# Macaca mulatta VWF (von Willebrand factor)

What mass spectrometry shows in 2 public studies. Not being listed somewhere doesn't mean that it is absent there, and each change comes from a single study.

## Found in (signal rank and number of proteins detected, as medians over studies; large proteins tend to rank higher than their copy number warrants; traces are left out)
- femoral vein	#340 of 3300 (1 study)
- lung	#770 of 6200 (1 study)
- femoral artery	#780 of 3500 (1 study)
- ileocecum	#1100 of 5300 (1 study)
- cecum	#1300 of 6500 (1 study)
- uterus	#1100 of 4800 (1 study)
- carotid artery	#1100 of 4500 (1 study)
- thyroid gland	#1200 of 5000 (1 study)
- fallopian tube	#1500 of 6400 (1 study)
- stomach	#2100 of 6600 (1 study)
- aortic arch	#1800 of 4800 (1 study)
- thymus	#2300 of 6800 (1 study)
- skin of back	#2100 of 5300 (1 study)
- facial skin	#1700 of 3400 (1 study)
- spleen	#2500 of 6400 (1 study)
- heart	#2000 of 3300 (1 study)
- hypothalamus	#2700 of 6100 (1 study)
- ovary	#2500 of 4400 (1 study)
- duodenum	#2900 of 5900 (1 study)
- liver	#3200 of 4900 (1 study)

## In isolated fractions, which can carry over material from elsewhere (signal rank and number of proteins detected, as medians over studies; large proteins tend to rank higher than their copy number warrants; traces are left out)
- blood plasma, depleted of abundant proteins	#67 of 300 (1 study)